# Protein abundance in human SKOV3 ovarian cancer cells transfected with nonspecific control siRNA [1-244 of 2934]

SKOV3 is an ovarian cancer cell line. These cells received a nonspecific control siRNA and serve as the reference arm of a PIK3R2 (p85β) knockdown experiment. Whole-cell lysates were digested and their proteins quantified by label-free mass spectrometry.

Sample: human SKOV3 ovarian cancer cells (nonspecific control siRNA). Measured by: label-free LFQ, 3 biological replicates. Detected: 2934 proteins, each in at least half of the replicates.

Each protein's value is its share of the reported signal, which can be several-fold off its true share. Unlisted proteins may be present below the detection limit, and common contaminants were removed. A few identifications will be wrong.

| gene | name | abundance (ppm) |
| --- | --- | --- |
| VIM | Vimentin | 28000 |
| PKM | Pyruvate kinase PKM | 22000 |
| LDHA | L-lactate dehydrogenase A chain | 19000 |
| AHNAK | Neuroblast differentiation-associated protein AHNAK | 17000 |
| H4C1 | Histone H4 | 17000 |
| ACTG1 | Actin, cytoplasmic 2 | 16000 |
| ANXA1 | Annexin A1 | 15000 |
| CFL1 | Cofilin-1 | 15000 |
| ENO1 | Alpha-enolase | 14000 |
| ANXA2/ANXA2P2 | Annexin A2 | 13000 |
| TUBA1C | Tubulin alpha-1C chain | 12000 |
| EEF1A1/EEF1A1P5 | Elongation factor 1-alpha 1 | 12000 |
| GAPDH | Glyceraldehyde-3-phosphate dehydrogenase | 11000 |
| MYH9 | Myosin-9 | 10000 |
| HSPA5 | Endoplasmic reticulum chaperone BiP | 9400 |
| PLEC | Plectin | 9000 |
| TUBB4B | Tubulin beta-4B chain | 8700 |
| HSPD1 | 60 kDa heat shock protein, mitochondrial | 8700 |
| PGK1 | Phosphoglycerate kinase 1 | 7800 |
| ACTN4 | Alpha-actinin-4 | 7500 |
| HSP90AA1 | Heat shock protein HSP 90-alpha | 7500 |
| H2BC21/H2BC3/H2BC17/… | Histone H2B type 2-E | 6900 |
| FLNA | Filamin-A | 6800 |
| VCP | Transitional endoplasmic reticulum ATPase | 6600 |
| HSPA8 | Heat shock cognate 71 kDa protein | 6600 |
| ATP5F1B | ATP synthase F(1) complex subunit beta, mitochondrial | 6500 |
| ANXA5 | Annexin A5 | 6200 |
| BASP1 | Brain acid soluble protein 1 | 6100 |
| PRDX1 | Peroxiredoxin-1 | 6000 |
| PPIA | Peptidyl-prolyl cis-trans isomerase A | 5700 |
| LGALS1 | Galectin-1 | 5600 |
| SPTAN1 | Spectrin alpha chain, non-erythrocytic 1 | 5400 |
| HSP90B1 | Endoplasmin | 5200 |
| CLTC | Clathrin heavy chain 1 | 5100 |
| TUBB | Tubulin beta chain | 5000 |
| ALDOA | Fructose-bisphosphate aldolase A | 4800 |
| ATP5F1A | ATP synthase F(1) complex subunit alpha, mitochondrial | 4500 |
| PYGB | Glycogen phosphorylase, brain form | 4400 |
| HSPA9 | Stress-70 protein, mitochondrial | 4400 |
| DYNC1H1 | Cytoplasmic dynein 1 heavy chain 1 | 4300 |
| YWHAZ | 14-3-3 protein zeta/delta | 4300 |
| ANXA4 | Annexin A4 | 4000 |
| TLN1 | Talin-1 | 3900 |
| LMNA | Prelamin-A/C | 3800 |
| HSPA1B/HSPA1A | Heat shock 70 kDa protein 1B | 3700 |
| CALM1 | Calmodulin | 3700 |
| H2AC14/H2AC12/H2AJ/… | Histone H2A type 1-J | 3600 |
| PFN1 | Profilin-1 | 3600 |
| HSP90AB1 | Heat shock protein HSP 90-beta | 3500 |
| IQGAP1 | Ras GTPase-activating-like protein IQGAP1 | 3500 |
| SPTBN1 | Spectrin beta chain, non-erythrocytic 1 | 3400 |
| HNRNPA2B1 | Heterogeneous nuclear ribonucleoproteins A2/B1 | 3400 |
| ERBB2 | Receptor tyrosine-protein kinase erbB-2 | 3200 |
| GSTP1 | Glutathione S-transferase P | 3000 |
| EEF2 | Elongation factor 2 | 2900 |
| HNRNPA1/HNRNPA1L2 | Heterogeneous nuclear ribonucleoprotein A1 | 2900 |
| VCL | Vinculin | 2900 |
| EZR | Ezrin | 2900 |
| P4HB | Protein disulfide-isomerase | 2800 |
| CBR1 | Carbonyl reductase [NADPH] 1 | 2700 |
| FLNB | Filamin-B | 2600 |
| AARS1 | Alanine--tRNA ligase, cytoplasmic | 2400 |
| SLC3A2 | Amino acid transporter heavy chain SLC3A2 | 2400 |
| PRDX5 | Peroxiredoxin-5, mitochondrial | 2400 |
| CTSD | Cathepsin D | 2300 |
| ATP5PD | ATP synthase peripheral stalk subunit d, mitochondrial | 2300 |
| HNRNPK | Heterogeneous nuclear ribonucleoprotein K | 2300 |
| XRCC6 | X-ray repair cross-complementing protein 6 | 2300 |
| KRT8 | Keratin, type II cytoskeletal 8 | 2300 |
| PRKDC | DNA-dependent protein kinase catalytic subunit | 2200 |
| WARS1 | Tryptophan--tRNA ligase, cytoplasmic | 2200 |
| NME1 | Nucleoside diphosphate kinase A | 2200 |
| CSE1L | Exportin-2 | 2200 |
| PDIA3 | Protein disulfide-isomerase A3 | 2200 |
| NCL | Nucleolin | 2100 |
| CAPNS1 | Calpain small subunit 1 | 2000 |
| EIF4A1 | Eukaryotic initiation factor 4A-I | 2000 |
| UBA1 | Ubiquitin-like modifier-activating enzyme 1 | 2000 |
| TPI1 | Triosephosphate isomerase | 2000 |
| PNP | Purine nucleoside phosphorylase | 1900 |
| SYNCRIP | Heterogeneous nuclear ribonucleoprotein Q | 1900 |
| MVP | Major vault protein | 1900 |
| TKT | Transketolase | 1900 |
| HNRNPL | Heterogeneous nuclear ribonucleoprotein L | 1900 |
| SYNE1 | Nesprin-1 | 1800 |
| VDAC1 | Non-selective voltage-gated ion channel VDAC1 | 1800 |
| HNRNPM | Heterogeneous nuclear ribonucleoprotein M | 1800 |
| CALR | Calreticulin | 1800 |
| TXN | Thioredoxin | 1800 |
| KRT19 | Keratin, type I cytoskeletal 19 | 1800 |
| RPLP2 | Large ribosomal subunit protein P2 | 1800 |
| PPIB | Peptidyl-prolyl cis-trans isomerase B | 1700 |
| FASN | Fatty acid synthase | 1700 |
| HNRNPU | Heterogeneous nuclear ribonucleoprotein U | 1700 |
| YWHAE | 14-3-3 protein epsilon | 1700 |
| DNM1L | Dynamin-1-like protein | 1600 |
| NPM1 | Nucleophosmin | 1600 |
| MSN | Moesin | 1600 |
| PSAP | Prosaposin | 1600 |
| ACTN1 | Alpha-actinin-1 | 1600 |
| HNRNPA3 | Heterogeneous nuclear ribonucleoprotein A3 | 1600 |
| ARHGDIA | Rho GDP-dissociation inhibitor 1 | 1600 |
| LONP1 | Lon protease homolog, mitochondrial | 1600 |
| GANAB | Neutral alpha-glucosidase AB | 1600 |
| PDIA6 | Protein disulfide-isomerase A6 | 1600 |
| H2BC13/H2BC14/H2BC15/… | Histone H2B type 1-L | 1500 |
| S100A4 | Protein S100-A4 | 1500 |
| CDV3 | Protein CDV3 homolog | 1500 |
| XRCC5 | X-ray repair cross-complementing protein 5 | 1500 |
| MDH2 | Malate dehydrogenase, mitochondrial | 1500 |
| CCT2 | T-complex protein 1 subunit beta | 1500 |
| GDI2 | Rab GDP dissociation inhibitor beta | 1500 |
| GPI | Glucose-6-phosphate isomerase | 1400 |
| HLA-A | HLA class I histocompatibility antigen, A alpha chain | 1400 |
| CKB | Creatine kinase B-type | 1400 |
| MYL12A/MYL12B | Myosin regulatory light chain 12A | 1400 |
| KHSRP | Far upstream element-binding protein 2 | 1400 |
| ANXA3 | Annexin A3 | 1400 |
| PA2G4 | Proliferation-associated protein 2G4 | 1300 |
| PFKP | ATP-dependent 6-phosphofructokinase, platelet type | 1300 |
| PGD | 6-phosphogluconate dehydrogenase, decarboxylating | 1300 |
| GLS | Glutaminase kidney isoform, mitochondrial | 1300 |
| TUFM | Elongation factor Tu, mitochondrial | 1300 |
| TAGLN2 | Transgelin-2 | 1300 |
| DHX9 | ATP-dependent RNA helicase A | 1300 |
| EEF1G | Elongation factor 1-gamma | 1300 |
| CCT5 | T-complex protein 1 subunit epsilon | 1300 |
| AHNAK2 | Protein AHNAK2 | 1200 |
| RPS3 | Small ribosomal subunit protein uS3 | 1200 |
| CANX | Calnexin | 1200 |
| TPM4 | Tropomyosin alpha-4 chain | 1200 |
| VDAC2 | Non-selective voltage-gated ion channel VDAC2 | 1200 |
| SFPQ | Splicing factor, proline- and glutamine-rich | 1200 |
| PTBP1 | Polypyrimidine tract-binding protein 1 | 1200 |
| DPYSL2 | Dihydropyrimidinase-related protein 2 | 1200 |
| MYL6 | Myosin light polypeptide 6 | 1200 |
| KPNB1 | Importin subunit beta-1 | 1200 |
| CSTB | Cystatin-B | 1200 |
| KTN1 | Kinectin | 1100 |
| RPL13 | Large ribosomal subunit protein eL13 | 1100 |
| PPP2R1A | Serine/threonine-protein phosphatase 2A 65 kDa regulatory subunit A alpha isoform | 1100 |
| RACK1 | Small ribosomal subunit protein RACK1 | 1100 |
| HADHA | Trifunctional enzyme subunit alpha, mitochondrial | 1100 |
| S100A11 | Protein S100-A11 | 1100 |
| AKR1C3 | Aldo-keto reductase family 1 member C3 | 1100 |
| HNRNPH1 | Heterogeneous nuclear ribonucleoprotein H | 1100 |
| PARK7 | Parkinson disease protein 7 | 1100 |
| NDRG1 | Protein NDRG1 | 1100 |
| CAND1 | Cullin-associated NEDD8-dissociated protein 1 | 1100 |
| PSAT1 | Phosphoserine aminotransferase | 1100 |
| EIF5A/EIF5AL1 | Eukaryotic translation initiation factor 5A-1 | 1100 |
| SHMT2 | Serine hydroxymethyltransferase, mitochondrial | 1100 |
| RPSA | Small ribosomal subunit protein uS2 | 1100 |
| PEBP1 | Phosphatidylethanolamine-binding protein 1 | 1100 |
| TALDO1 | Transaldolase | 1100 |
| SFN | 14-3-3 protein sigma | 1000 |
| CKAP4 | Cytoskeleton-associated protein 4 | 1000 |
| TRIM28 | Transcription intermediary factor 1-beta | 1000 |
| CCT4 | T-complex protein 1 subunit delta | 1000 |
| VPS35 | Vacuolar protein sorting-associated protein 35 | 1000 |
| DDX39B | Spliceosome RNA helicase DDX39B | 1000 |
| HNRNPD | Heterogeneous nuclear ribonucleoprotein D0 | 1000 |
| H1-4 | Histone H1.4 | 1000 |
| PLS3 | Plastin-3 | 1000 |
| RAN | GTP-binding nuclear protein Ran | 1000 |
| UGDH | UDP-glucose 6-dehydrogenase | 1000 |
| HSPA4 | Heat shock 70 kDa protein 4 | 1000 |
| CCT3 | T-complex protein 1 subunit gamma | 1000 |
| YARS1 | Tyrosine--tRNA ligase, cytoplasmic | 1000 |
| LDHB | L-lactate dehydrogenase B chain | 1000 |
| EEF1B2 | Elongation factor 1-beta | 990 |
| CLIC1 | Chloride intracellular channel protein 1 | 990 |
| H2AZ2/H2AZ1 | Histone H2A.V | 990 |
| PGM1 | Phosphoglucomutase-1 | 980 |
| STOML2 | Stomatin-like protein 2, mitochondrial | 950 |
| TGM2 | Protein-glutamine gamma-glutamyltransferase 2 | 940 |
| SET/SETSIP | Protein SET | 940 |
| RRBP1 | Ribosome-binding protein 1 | 940 |
| PGAM1 | Phosphoglycerate mutase 1 | 930 |
| SERPINB6 | Serpin B6 | 930 |
| ITGB4 | Integrin beta-4 | 920 |
| TUBB8/TUBB8B | Tubulin beta-8 chain | 910 |
| IPO5 | Importin-5 | 900 |
| GFPT1 | Glutamine--fructose-6-phosphate aminotransferase [isomerizing] 1 | 900 |
| SSB | Lupus La protein | 890 |
| EPB41L2 | Band 4.1-like protein 2 | 890 |
| EPRS1 | Bifunctional glutamate/proline--tRNA ligase | 890 |
| DSP | Desmoplakin | 880 |
| SERPINH1 | Serpin H1 | 880 |
| RPL7 | Large ribosomal subunit protein uL30 | 880 |
| PAICS | Bifunctional phosphoribosylaminoimidazole carboxylase/phosphoribosylaminoimidazole succinocarboxamide synthetase | 880 |
| RPS8 | Small ribosomal subunit protein eS8 | 880 |
| RPL4 | Large ribosomal subunit protein uL4 | 880 |
| CCT8 | T-complex protein 1 subunit theta | 880 |
| G6PD | Glucose-6-phosphate 1-dehydrogenase | 860 |
| ITGB1 | Integrin beta-1 | 860 |
| RAB8A | Ras-related protein Rab-8A | 860 |
| MATR3 | Matrin-3 | 850 |
| PHB2 | Prohibitin-2 | 850 |
| ALDOC | Fructose-bisphosphate aldolase C | 850 |
| SARS1 | Serine--tRNA ligase, cytoplasmic | 850 |
| RPS5 | Small ribosomal subunit protein uS7 | 850 |
| DDX17 | Probable ATP-dependent RNA helicase DDX17 | 840 |
| ETHE1 | Persulfide dioxygenase ETHE1, mitochondrial | 840 |
| CYB5R3 | NADH-cytochrome b5 reductase 3 | 830 |
| NUTF2 | Nuclear transport factor 2 | 830 |
| NARS1 | Asparagine--tRNA ligase, cytoplasmic | 830 |
| HMGB1 | High mobility group protein B1 | 820 |
| PRKCSH | Glucosidase 2 subunit beta | 820 |
| ST13/ST13P4/ST13P5 | Hsc70-interacting protein | 820 |
| MDH1 | Malate dehydrogenase, cytoplasmic | 820 |
| PDXK | Pyridoxal kinase | 820 |
| YWHAB | 14-3-3 protein beta/alpha | 810 |
| CCT6A | T-complex protein 1 subunit zeta | 810 |
| EEF1D | Elongation factor 1-delta | 810 |
| ARF1/ARF3 | ADP-ribosylation factor 1 | 810 |
| STIP1 | Stress-induced-phosphoprotein 1 | 810 |
| NAP1L1 | Nucleosome assembly protein 1-like 1 | 790 |
| PSMA5 | Proteasome subunit alpha type-5 | 790 |
| RTCB | RNA-splicing ligase RtcB homolog | 790 |
| PDIA4 | Protein disulfide-isomerase A4 | 790 |
| RPS4X | Small ribosomal subunit protein eS4, X isoform | 790 |
| HDGF | Hepatoma-derived growth factor | 780 |
| RPL10A | Large ribosomal subunit protein uL1 | 780 |
| MYO1C | Unconventional myosin-Ic | 770 |
| LMNB2 | Lamin-B2 | 770 |
| PHGDH | D-3-phosphoglycerate dehydrogenase | 770 |
| HSPB1 | Heat shock protein beta-1 | 770 |
| LRPPRC | Leucine-rich PPR motif-containing protein, mitochondrial | 770 |
| DHRS2 | Dehydrogenase/reductase SDR family member 2, mitochondrial | 760 |
| MAP1B | Microtubule-associated protein 1B | 760 |
| ATP1A1 | Sodium/potassium-transporting ATPase subunit alpha-1 | 750 |
| H1-5 | Histone H1.5 | 750 |
| HNRNPUL2 | Heterogeneous nuclear ribonucleoprotein U-like protein 2 | 750 |
| NUMA1 | Nuclear mitotic apparatus protein 1 | 750 |
| PSMD2 | 26S proteasome non-ATPase regulatory subunit 2 | 750 |
| APEX1 | DNA repair nuclease/redox regulator APEX1 | 750 |
| PRDX6 | Peroxiredoxin-6 | 750 |
| PRDX3 | Thioredoxin-dependent peroxide reductase, mitochondrial | 740 |
| IDH1 | Isocitrate dehydrogenase [NADP] cytoplasmic | 740 |
| RAB1A | Ras-related protein Rab-1A | 740 |
| PSMA1 | Proteasome subunit alpha type-1 | 740 |
| DNM2 | Dynamin-2 | 730 |
| PSMD11 | 26S proteasome non-ATPase regulatory subunit 11 | 720 |

Vimentin ranks highest, in keeping with the mesenchymal-like character of SKOV3 cells. Glycolytic enzymes such as pyruvate kinase, lactate dehydrogenase A, alpha-enolase and GAPDH also sit near the top, together with annexins, cytoskeletal proteins and chaperones.